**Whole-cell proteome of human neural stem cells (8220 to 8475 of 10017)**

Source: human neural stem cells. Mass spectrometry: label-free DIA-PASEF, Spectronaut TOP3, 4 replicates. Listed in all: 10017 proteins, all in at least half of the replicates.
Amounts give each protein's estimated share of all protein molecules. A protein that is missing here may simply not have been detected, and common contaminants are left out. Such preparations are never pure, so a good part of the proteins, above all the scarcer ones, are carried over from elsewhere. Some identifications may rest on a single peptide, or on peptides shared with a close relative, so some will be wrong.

| symbol | amount (ppm) | found in |
| --- | --- | --- |
| CACNB3 | 7.5 | 4/4 |
| ST13 | 7.5 | 4/4 |
| DNAJC6 | 7.5 | 4/4 |
| SYT11 | 7.5 | 4/4 |
| RFX4 | 7.5 | 3/4 |
| IKZF4 | 7.5 | 4/4 |
| TMEM115 | 7.5 | 4/4 |
| AGPAT2 | 7.4 | 4/4 |
| RIMKLB | 7.4 | 4/4 |
| TSNARE1 | 7.4 | 4/4 |
| FUNDC1 | 7.4 | 4/4 |
| SEMA3A | 7.4 | 4/4 |
| TTC12 | 7.4 | 4/4 |
| GGNBP2 | 7.4 | 4/4 |
| ST6GALNAC5 | 7.4 | 4/4 |
| SPRY4 | 7.4 | 4/4 |
| ZNF444 | 7.4 | 4/4 |
| ZNF622 | 7.4 | 4/4 |
| CRTC2 | 7.4 | 4/4 |
| ZFP1 | 7.4 | 4/4 |
| USP37 | 7.4 | 4/4 |
| LIG4 | 7.4 | 4/4 |
| KALRN | 7.4 | 4/4 |
| ASTN1 | 7.4 | 4/4 |
| SH3GL2 | 7.4 | 4/4 |
| MED9 | 7.4 | 4/4 |
| FBXW5 | 7.4 | 4/4 |
| METAP1D | 7.4 | 4/4 |
| CES2 | 7.4 | 4/4 |
| AMER1 | 7.4 | 4/4 |
| PGGHG | 7.4 | 4/4 |
| TRIM9 | 7.4 | 4/4 |
| PVR | 7.4 | 4/4 |
| LRFN3 | 7.4 | 4/4 |
| NAA80 | 7.4 | 4/4 |
| CBARP | 7.4 | 4/4 |
| KIAA1958 | 7.4 | 4/4 |
| TTC8 | 7.3 | 4/4 |
| ECM1 | 7.3 | 3/4 |
| MEX3C | 7.3 | 4/4 |
| SRPX | 7.3 | 4/4 |
| SH2D5 | 7.3 | 4/4 |
| RC3H2 | 7.3 | 4/4 |
| ADAMTS9 | 7.3 | 4/4 |
| INO80 | 7.3 | 4/4 |
| APBB2 | 7.3 | 4/4 |
| ZNF710 | 7.3 | 4/4 |
| TEAD4 | 7.3 | 4/4 |
| DUSP22 | 7.3 | 4/4 |
| SPA17 | 7.3 | 4/4 |
| GPR180 | 7.3 | 4/4 |
| DLG4 | 7.3 | 4/4 |
| CCSAP | 7.3 | 3/4 |
| EFEMP1 | 7.3 | 4/4 |
| MGAT3 | 7.3 | 4/4 |
| RAB9B | 7.3 | 4/4 |
| NUDT19 | 7.3 | 4/4 |
| TANC1 | 7.3 | 4/4 |
| POLK | 7.3 | 4/4 |
| GNG3 | 7.3 | 4/4 |
| DMXL1 | 7.3 | 4/4 |
| ZNF775 | 7.3 | 4/4 |
| MIDEAS | 7.2 | 4/4 |
| RAP1GAP | 7.2 | 4/4 |
| ELK1 | 7.2 | 4/4 |
| PTPN4 | 7.2 | 4/4 |
| STN1 | 7.2 | 4/4 |
| ARHGEF6 | 7.2 | 4/4 |
| KATNIP | 7.2 | 4/4 |
| THUMPD2 | 7.2 | 4/4 |
| PPDPF | 7.2 | 4/4 |
| PCDH19 | 7.2 | 4/4 |
| FDX1 | 7.2 | 4/4 |
| DUSP4 | 7.2 | 4/4 |
| ECHDC3 | 7.2 | 4/4 |
| MAGI3 | 7.2 | 4/4 |
| SLC39A8 | 7.2 | 4/4 |
| UBL3 | 7.2 | 4/4 |
| RYBP | 7.2 | 4/4 |
| WTIP | 7.2 | 4/4 |
| JAK1 | 7.2 | 4/4 |
| GNA14 | 7.2 | 4/4 |
| GPBP1L1 | 7.2 | 4/4 |
| ZNF646 | 7.2 | 4/4 |
| TNIP1 | 7.2 | 4/4 |
| DOCK5 | 7.2 | 4/4 |
| TBC1D1 | 7.2 | 4/4 |
| PCDHA12 | 7.2 | 4/4 |
| POLR2J | 7.2 | 2/4 |
| FBXL15 | 7.2 | 3/4 |
| PLSCR1 | 7.2 | 4/4 |
| MAPKBP1 | 7.2 | 4/4 |
| TPPP | 7.2 | 4/4 |
| PATJ | 7.2 | 4/4 |
| NAV2 | 7.2 | 4/4 |
| YJU2B | 7.2 | 4/4 |
| CCNE1 | 7.1 | 4/4 |
| TMEM132B | 7.1 | 3/4 |
| STIL | 7.1 | 4/4 |
| LEPROT | 7.1 | 4/4 |
| CPAP | 7.1 | 4/4 |
| AKAP10 | 7.1 | 4/4 |
| TMEM106C | 7.1 | 4/4 |
| ENC1 | 7.1 | 4/4 |
| IFI16 | 7.1 | 4/4 |
| APBA1 | 7.1 | 4/4 |
| NCOA1 | 7.1 | 4/4 |
| CAMK4 | 7.1 | 4/4 |
| CLDN10 | 7.1 | 4/4 |
| IGFBP3 | 7.1 | 3/4 |
| GON7 | 7.1 | 4/4 |
| IGSF21 | 7.1 | 4/4 |
| LEKR1 | 7.1 | 4/4 |
| PHYHD1 | 7.1 | 4/4 |
| CGN | 7.1 | 4/4 |
| AKAP7 | 7.1 | 4/4 |
| GHDC | 7.1 | 4/4 |
| TCEAL7 | 7.1 | 2/4 |
| GLMP | 7.1 | 4/4 |
| EVI5 | 7.1 | 4/4 |
| SMYD2 | 7.1 | 4/4 |
| HELB | 7.1 | 4/4 |
| RHBDF1 | 7.1 | 4/4 |
| ZNF90 | 7.1 | 4/4 |
| MMACHC | 7.1 | 4/4 |
| HSCB | 7.1 | 4/4 |
| EME1 | 7.1 | 4/4 |
| PROSER2 | 7.1 | 4/4 |
| RMDN2 | 7.1 | 4/4 |
| LZTR1 | 7.1 | 4/4 |
| PPP1R1A | 7 | 4/4 |
| ITSN2 | 7 | 4/4 |
| FBXL17 | 7 | 4/4 |
| CDH20 | 7 | 3/4 |
| ZC3H3 | 7 | 4/4 |
| TENT2 | 7 | 4/4 |
| PLEKHH3 | 7 | 4/4 |
| TNFRSF12A | 7 | 3/4 |
| SEPHS2 | 7 | 4/4 |
| PLAGL2 | 7 | 4/4 |
| F3 | 7 | 4/4 |
| MLLT3 | 7 | 4/4 |
| TLE2 | 7 | 4/4 |
| FURIN | 7 | 4/4 |
| MOB2 | 7 | 4/4 |
| CXCR4 | 7 | 4/4 |
| RPS6KA4 | 7 | 4/4 |
| CHST6 | 7 | 4/4 |
| SLC6A15 | 7 | 3/4 |
| ZNF337 | 7 | 4/4 |
| RTN4RL2 | 7 | 4/4 |
| TRMT2B | 7 | 3/4 |
| CCDC106 | 7 | 4/4 |
| CPNE8 | 7 | 4/4 |
| MAPK10 | 7 | 4/4 |
| ZNF205 | 7 | 4/4 |
| ZNF317 | 6.9 | 4/4 |
| RAD51B | 6.9 | 4/4 |
| DYRK1B | 6.9 | 4/4 |
| FAM114A1 | 6.9 | 4/4 |
| NRP1 | 6.9 | 4/4 |
| SUSD5 | 6.9 | 4/4 |
| HES1 | 6.9 | 4/4 |
| MAOB | 6.9 | 4/4 |
| SOX6 | 6.9 | 4/4 |
| CCPG1 | 6.9 | 4/4 |
| NDST1 | 6.9 | 4/4 |
| SERPINB1 | 6.9 | 4/4 |
| APOBEC3F | 6.9 | 4/4 |
| HTRA1 | 6.9 | 4/4 |
| PGAM2 | 6.9 | 4/4 |
| AGBL5 | 6.9 | 4/4 |
| TINF2 | 6.9 | 4/4 |
| CCDC82 | 6.9 | 4/4 |
| SPIN4 | 6.9 | 4/4 |
| DZIP3 | 6.9 | 4/4 |
| FAM221A | 6.9 | 4/4 |
| NACAD | 6.8 | 4/4 |
| CACNA1H | 6.8 | 4/4 |
| KCNAB2 | 6.8 | 4/4 |
| SNAP91 | 6.8 | 4/4 |
| RNF14 | 6.8 | 4/4 |
| TSKU | 6.8 | 4/4 |
| JMY | 6.8 | 4/4 |
| ABCC5 | 6.8 | 4/4 |
| LUM | 6.8 | 3/4 |
| ISLR2 | 6.8 | 3/4 |
| HEXD | 6.8 | 3/4 |
| SLC8A2 | 6.8 | 4/4 |
| TIMM10 | 6.8 | 2/4 |
| RESF1 | 6.8 | 4/4 |
| FNIP1 | 6.8 | 4/4 |
| EDNRA | 6.8 | 4/4 |
| CSGALNACT2 | 6.8 | 4/4 |
| PTPDC1 | 6.8 | 4/4 |
| SPEN | 6.8 | 4/4 |
| DSTYK | 6.8 | 4/4 |
| IFI27L2 | 6.8 | 4/4 |
| FAM3A | 6.8 | 4/4 |
| SNAP25 | 6.8 | 4/4 |
| SAMD8 | 6.8 | 4/4 |
| MLLT10 | 6.8 | 4/4 |
| DPF1 | 6.8 | 4/4 |
| ZNF699 | 6.8 | 4/4 |
| GARIN6 | 6.8 | 4/4 |
| AMOT | 6.8 | 4/4 |
| LMBRD1 | 6.8 | 4/4 |
| BTRC | 6.8 | 4/4 |
| SEMA3F | 6.8 | 4/4 |
| LDLRAD3 | 6.8 | 4/4 |
| GTF3A | 6.7 | 4/4 |
| SDHAF4 | 6.7 | 4/4 |
| BTBD3 | 6.7 | 4/4 |
| SP4 | 6.7 | 4/4 |
| STRIP2 | 6.7 | 4/4 |
| C1orf43 | 6.7 | 4/4 |
| GTF2H5 | 6.7 | 4/4 |
| ANKRD50 | 6.7 | 4/4 |
| GLCE | 6.7 | 4/4 |
| RNF141 | 6.7 | 4/4 |
| KLHL13 | 6.7 | 4/4 |
| MME | 6.7 | 4/4 |
| APOL2 | 6.7 | 4/4 |
| SORCS2 | 6.7 | 4/4 |
| KIF3C | 6.7 | 4/4 |
| TRAIP | 6.7 | 3/4 |
| METTL25 | 6.7 | 4/4 |
| C16orf87 | 6.7 | 4/4 |
| LPIN1 | 6.7 | 4/4 |
| SEMA5B | 6.7 | 4/4 |
| PHLDA3 | 6.7 | 3/4 |
| STK11 | 6.7 | 4/4 |
| KCTD1 | 6.7 | 4/4 |
| ATP9B | 6.7 | 4/4 |
| EEF2KMT | 6.7 | 4/4 |
| PRKCQ | 6.7 | 4/4 |
| IRS4 | 6.7 | 4/4 |
| SCMH1 | 6.7 | 4/4 |
| ZNF324 | 6.7 | 4/4 |
| RAP1GAP2 | 6.7 | 4/4 |
| SH3GL3 | 6.7 | 4/4 |
| CEP128 | 6.6 | 4/4 |
| ACOX2 | 6.6 | 4/4 |
| ABCA3 | 6.6 | 4/4 |
| ZNF724 | 6.6 | 4/4 |
| TCAIM | 6.6 | 4/4 |
| NACA4P | 6.6 | 4/4 |
| ABCC11 | 6.6 | 2/4 |
| ABHD14A | 6.6 | 4/4 |
| PLA2G3 | 6.6 | 4/4 |
| CCDC138 | 6.6 | 4/4 |
| CPNE7 | 6.6 | 4/4 |
| HYI | 6.6 | 4/4 |
| KIAA0513 | 6.6 | 4/4 |
| VCPKMT | 6.6 | 4/4 |
| RFWD3 | 6.6 | 4/4 |